Protein content of human high-risk paraganglioma tumours (1 to 431 of 3451)

Surgically resected paragangliomas were analysed as whole-tissue lysates digested with deoxycholate and trypsin, without membrane or glycopeptide enrichment. Paragangliomas are neuroendocrine tumours of chromaffin cells in the paraganglia outside the adrenal gland. These tumours belong to Cluster 1, the pseudohypoxic group with the highest risk of recurrence and metastasis.

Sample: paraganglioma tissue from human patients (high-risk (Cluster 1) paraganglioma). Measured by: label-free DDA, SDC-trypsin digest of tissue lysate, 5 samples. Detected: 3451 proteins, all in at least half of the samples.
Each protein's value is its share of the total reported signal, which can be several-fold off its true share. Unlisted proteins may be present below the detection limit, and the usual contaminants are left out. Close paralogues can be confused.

Rank	Gene	Abundance (ppm)	Detected in
1	ALB	160000	5/5
2	HBB	140000	5/5
3	HBA1	110000	5/5
4	ACTG1	23000	5/5
5	GAPDH	17000	5/5
6	CHGA	13000	5/5
7	VIM	11000	5/5
8	DBH	10000	4/5
9	IGHG1	8300	5/5
10	H4C1	8000	5/5
11	TF	7300	5/5
12	PKM	6800	5/5
13	FLNA	6500	5/5
14	MYH9	6500	5/5
15	CHGB	5700	5/5
16	TUBB4B	5400	5/5
17	ATP5F1B	5000	5/5
18	ALDOA	5000	5/5
19	PGK1	4800	5/5
20	TUBA1A/TUBA3D/TUBA3C/…	4700	5/5
21	TPI1	4400	5/5
22	H2BC13/H2BC14/H2BC15/…	4300	3/5
23	COL6A3	4200	5/5
24	MYH11	4100	5/5
25	TH	3900	5/5
26	LMNA	3700	5/5
27	TUBA1B	3500	5/5
28	C3	3500	5/5
29	BGN	3400	5/5
30	APOA1	3300	5/5
31	CLTC	3200	5/5
32	ATP5F1A	3100	5/5
33	SERPINA1	3100	5/5
34	ENO1	3100	5/5
35	HSP90AA1	2900	5/5
36	LDHA	2900	5/5
37	H2AC14/H2AC12/H2AJ/…	2900	4/5
38	PPIA	2900	5/5
39	EEF1A2	2800	5/5
40	HSPG2	2800	5/5
41	DYNC1H1	2700	5/5
42	UCHL1	2700	5/5
43	SCG2	2700	5/5
44	AHNAK	2600	5/5
45	ACTN1	2500	5/5
46	LUM	2400	5/5
47	EEF1A1/EEF1A1P5	2400	5/5
48	TLN1	2400	5/5
49	ANXA5	2300	5/5
50	HSPA5	2200	5/5
51	ACTN4	2200	5/5
52	DPYSL2	2200	5/5
53	HSPA8	2100	5/5
54	HSPD1	2100	5/5
55	ACTA2	2100	5/5
56	TUBB3	2100	5/5
57	ANXA2/ANXA2P2	2000	5/5
58	ACTC1/ACTA1	2000	3/5
59	TAGLN	2000	5/5
60	HSP90B1	2000	5/5
61	IGHG2	2000	5/5
62	HBD	2000	5/5
63	GPI	1900	5/5
64	TUBB	1900	5/5
65	ANXA6	1900	5/5
66	MDH2	1800	5/5
67	H3-3A	1800	5/5
68	YWHAZ	1800	5/5
69	VCL	1800	5/5
70	YWHAE	1800	5/5
71	HPX	1700	5/5
72	CA1	1700	5/5
73	PDIA3	1700	5/5
74	HP	1700	5/5
75	CFL1	1700	5/5
76	VAT1	1700	5/5
77	HSPA9	1600	5/5
78	PLEC	1600	5/5
79	MAP1B	1600	5/5
80	FGB	1600	5/5
81	GSN	1500	5/5
82	SPTAN1	1500	5/5
83	PGAM1	1500	5/5
84	SOD1	1500	5/5
85	COL6A1	1500	5/5
86	CALM3/CALM2/CALM1	1400	5/5
87	IGHA1	1400	5/5
88	HSP90AB1	1400	5/5
89	PRDX2	1400	5/5
90	VCP	1400	5/5
91	HNRNPK	1300	5/5
92	GSTP1	1300	5/5
93	COL14A1	1200	5/5
94	ENO2	1200	5/5
95	PRDX1	1200	5/5
96	PEBP1	1200	5/5
97	MSN	1200	5/5
98	TUBB8	1200	5/5
99	TAGLN2	1200	5/5
100	MIF	1100	5/5
101	EEF2	1100	5/5
102	LGALS1	1100	5/5
103	FN1	1100	5/5
104	FGG	1100	5/5
105	SPTBN1	1100	5/5
106	H2AZ2/H2AZ1	1100	5/5
107	HSPA1B/HSPA1A	1100	5/5
108	FGA	1100	5/5
109	A2M	1000	5/5
110	ACO2	1000	5/5
111	CALR	1000	5/5
112	TNC	1000	5/5
113	MYL6/MYL6B	1000	5/5
114	GDI2	1000	5/5
115	GOT2	1000	5/5
116	IGHG3	1000	5/5
117	ACTB	990	5/5
118	PRELP	990	5/5
119	PFKP	990	5/5
120	UBA1	980	5/5
121	COL6A2	970	5/5
122	HNRNPA2B1	960	5/5
123	P0DOX7	940	5/5
124	CARTPT	930	5/5
125	IGKC	910	5/5
126	EHD2	890	5/5
127	H1-4	890	4/5
128	CS	890	5/5
129	VDAC1	890	5/5
130	INA	880	5/5
131	TTR	870	5/5
132	PRDX6	860	5/5
133	AHSG	850	5/5
134	DDC	850	5/5
135	HSPB1	840	5/5
136	GC	840	5/5
137	CYB5R3	820	5/5
138	PFN1	820	5/5
139	IQGAP1	810	5/5
140	HSPE1	790	5/5
141	TPM4	780	5/5
142	PTBP1	780	5/5
143	YWHAQ	770	5/5
144	HADHA	770	5/5
145	IGLL5/IGLC1	770	3/5
146	SLC25A4	760	5/5
147	LDHB	750	5/5
148	ORM1	720	5/5
149	ATP1A3	720	5/5
150	CANX	720	5/5
151	ANXA1	710	5/5
152	MYL9	710	5/5
153	QDPR	700	5/5
154	P4HB	700	5/5
155	MDH1	690	5/5
156	PRDX5	690	5/5
157	VDAC2	680	5/5
158	TUBB2A	680	4/5
159	TMSB4X	680	5/5
160	PRDX3	670	5/5
161	CLU	670	5/5
162	GANAB	660	5/5
163	CYCS	650	5/5
164	TKT	650	5/5
165	PARK7	640	5/5
166	HNRNPU	640	5/5
167	CP	630	5/5
168	C4A	630	5/5
169	ARHGDIA	630	5/5
170	CTSD	620	5/5
171	APOA2	620	5/5
172	RPSA	610	5/5
173	GDI1	610	5/5
174	ALDOC	600	5/5
175	NDRG1	580	5/5
176	NPM1	570	5/5
177	HMGB1/HMGB1P1	570	5/5
178	APOH	570	5/5
179	RPLP2	560	5/5
180	WDR1	560	5/5
181	HNRNPA3	560	5/5
182	PPP2R1A	560	5/5
183	COL18A1	560	5/5
184	HK1	560	5/5
185	YWHAG	560	5/5
186	ATP6V1A	550	5/5
187	RAN	550	5/5
188	LAMC1	550	5/5
189	MYH10	550	5/5
190	PDIA6	550	5/5
191	CNN1	550	5/5
192	CALD1	550	5/5
193	TPP1	540	5/5
194	PLG	540	5/5
195	SLC25A6	540	5/5
196	COL12A1	520	5/5
197	ARF1/ARF3	520	5/5
198	CAND1	520	5/5
199	PHB1	520	5/5
200	ATP1A1	510	5/5
201	PRKDC	500	5/5
202	CSRP1	500	5/5
203	LONP1	500	5/5
204	CFH	500	5/5
205	ACAT1	500	5/5
206	PCBP1	490	5/5
207	MYO1C	490	5/5
208	HYOU1	490	5/5
209	GNB2	490	5/5
210	CLIC1	490	5/5
211	MACROH2A1	490	5/5
212	UQCRC2	480	5/5
213	CCT3	480	5/5
214	PPIB	480	5/5
215	XRCC5	480	5/5
216	CAP1	480	5/5
217	APOB	480	5/5
218	ATP5PO	480	5/5
219	TGFBI	470	5/5
220	NCL	470	5/5
221	A1BG	470	5/5
222	SERPINC1	470	5/5
223	UQCRC1	460	5/5
224	AKR1B1	460	5/5
225	NID2	450	5/5
226	TUFM	450	5/5
227	ABAT	450	5/5
228	HNRNPA1/HNRNPA1L2	450	5/5
229	DLD	450	5/5
230	CPE	450	5/5
231	PYGB	450	5/5
232	USP5	450	5/5
233	DPYSL3	440	5/5
234	POSTN	430	5/5
235	SERPINA3	430	5/5
236	RNH1	430	5/5
237	HNRNPC/HNRNPCL4/HNRNPCL1/…	430	5/5
238	ATP1B1	430	5/5
239	SLC25A3	430	5/5
240	ITGB1	430	5/5
241	CCT2	420	5/5
242	ARHGAP1	420	5/5
243	RPN1	420	5/5
244	PHB2	420	5/5
245	PSAP	420	5/5
246	LAMB2	410	5/5
247	XRCC6	410	5/5
248	F13A1	410	5/5
249	EEF1G	410	5/5
250	SHMT2	410	5/5
251	GNB1	400	5/5
252	DCTN1	400	5/5
253	ATP6V1B2	400	5/5
254	TNS1	400	5/5
255	LRPPRC	400	5/5
256	SEPTIN7	400	5/5
257	F2	400	5/5
258	CA2	400	5/5
259	GNAS/GNAL	400	5/5
260	CCT8	400	5/5
261	RACK1	390	5/5
262	KPNB1	390	5/5
263	YWHAB	390	5/5
264	SEPTIN2	390	5/5
265	RAB2A	390	5/5
266	CFB	390	5/5
267	KTN1	380	5/5
268	CAVIN1	380	5/5
269	RPN2	380	5/5
270	CRIP2	380	5/5
271	LPP	380	5/5
272	OGN	380	5/5
273	NID1	380	5/5
274	FBN1	370	5/5
275	HADH	370	5/5
276	MGST3	370	5/5
277	MFAP4	370	5/5
278	HNRNPL	370	5/5
279	DHX9	370	5/5
280	COPA	370	5/5
281	GLUD1	370	5/5
282	HADHB	370	5/5
283	PCSK1N	370	5/5
284	CCT5	370	5/5
285	S100A11	370	5/5
286	DDX39B/DDX39A	370	5/5
287	ALDH2	370	5/5
288	HSD17B10	360	5/5
289	ACTR3	360	5/5
290	MAP4	360	5/5
291	RPS7	360	5/5
292	EPRS1	360	5/5
293	ESD	350	5/5
294	SND1	350	5/5
295	HNRNPD	350	5/5
296	AARS1	350	5/5
297	EIF5A/EIF5AL1/EIF5A2	340	5/5
298	SLC4A1	340	5/5
299	CRMP1	340	5/5
300	ASPN	340	5/5
301	HINT1	340	5/5
302	FH	340	5/5
303	HNRNPM	330	5/5
304	RPLP0/RPLP0P6	330	5/5
305	RAB1B	330	5/5
306	AOC3	330	5/5
307	VAT1L	320	4/5
308	TCP1	320	5/5
309	KNG1	320	5/5
310	NUMA1	320	5/5
311	CAV1	320	5/5
312	SLC18A2	320	5/5
313	EIF4A1	320	5/5
314	NPEPPS	320	5/5
315	CCT6A	320	5/5
316	PAICS	320	5/5
317	ME2	320	5/5
318	SERPINH1	310	5/5
319	SFPQ	310	5/5
320	LAMA5	310	5/5
321	AP2B1	310	5/5
322	B2M	310	5/5
323	PSME1	310	5/5
324	PFKL	310	5/5
325	DCTN2	300	5/5
326	RPS3	300	5/5
327	PPA1	300	5/5
328	SDHA	300	5/5
329	HSPA4	300	5/5
330	GATD3	300	5/5
331	ARHGDIB	300	5/5
332	ETFA	290	5/5
333	TPM1	290	5/5
334	HNRNPR	290	5/5
335	CCT4	290	5/5
336	ACTR1A	290	5/5
337	ERO1A	290	5/5
338	YWHAH	290	5/5
339	RPLP1	290	5/5
340	C1QBP	280	5/5
341	ILF2	280	5/5
342	PAFAH1B2	280	5/5
343	GOT1	280	5/5
344	PSME2	280	5/5
345	IMMT	280	5/5
346	VTN	280	5/5
347	OGDH	280	5/5
348	RPL4	280	5/5
349	ECHS1	280	5/5
350	CBR1	280	5/5
351	EPB41L3	270	5/5
352	PLD3	270	5/5
353	LAMA4	270	5/5
354	MATR3	270	5/5
355	CAPNS1	270	5/5
356	RAB7A	270	5/5
357	STIP1	270	5/5
358	ASAH1	270	5/5
359	SLC25A12	270	5/5
360	H2BC21/H2BC3/H2BC17/…	270	4/5
361	AGRN	270	5/5
362	CSTB	270	5/5
363	MT-CO2	270	5/5
364	VAMP2	260	5/5
365	CAPZA2	260	5/5
366	ITIH2	260	5/5
367	DLAT	260	5/5
368	GARS1	260	5/5
369	VWA1	260	5/5
370	EEF1B2	260	5/5
371	NNT	260	5/5
372	IARS2	250	5/5
373	ATP6V0A1	250	5/5
374	TUBB2B/TUBB2A	250	3/5
375	H3C15	250	5/5
376	RAB14	250	5/5
377	PNP	250	5/5
378	RTN4	240	5/5
379	VPS35	240	5/5
380	TRIM28	240	5/5
381	H1-0	240	5/5
382	STXBP1	240	5/5
383	FERMT2	240	5/5
384	GAA	240	5/5
385	CKB	240	5/5
386	APOA4	240	5/5
387	ILF3	240	5/5
388	RPL3	230	5/5
389	PRKCSH	230	5/5
390	GNAI2	230	5/5
391	DCN	230	4/5
392	LAMB1	230	5/5
393	XPO1	230	5/5
394	RPL7	230	5/5
395	PCBP2	230	5/5
396	CCT7	230	5/5
397	UBE2N	230	5/5
398	DSTN	230	5/5
399	AKR1A1	230	5/5
400	PPP1CB	230	5/5
401	ORM2	230	5/5
402	ITIH4	230	5/5
403	NAP1L1	230	5/5
404	VARS1	230	5/5
405	SORBS2	230	5/5
406	FHL1	220	5/5
407	COPB1	220	5/5
408	ESYT1	220	5/5
409	RAB11B/RAB11A	220	5/5
410	ATP2A2/ATP2A1	220	5/5
411	APEX1	220	5/5
412	NDUFS1	220	5/5
413	PDIA4	220	5/5
414	H3C1/H3-5/H3-4	220	5/5
415	ATP5PB	220	5/5
416	NUCB1	220	5/5
417	DES	220	5/5
418	RPS27A	220	5/5
419	SLC25A11	220	5/5
420	RPS4X	220	5/5
421	RPS13	220	5/5
422	RAC1	220	5/5
423	LMNB2	220	5/5
424	SYT1	220	5/5
425	SFXN3	220	5/5
426	PURA	220	5/5
427	AMPD2	210	5/5
428	VDAC3	210	5/5
429	CDC42	210	5/5
430	SLC25A13	210	5/5
431	RPL6	210	5/5

The chromaffin identity of the tumours shows in the high ranks of chromogranin A, secretogranin-1 and secretogranin-2, dopamine beta-hydroxylase and tyrosine hydroxylase, along with the neuronal enzyme UCHL1. Albumin, hemoglobin, serotransferrin, complement C3 and immunoglobulin reflect blood within the vascular tumours. Glycolytic enzymes such as GAPDH, PKM, aldolase A, PGK1, enolase and LDHA are also prominent.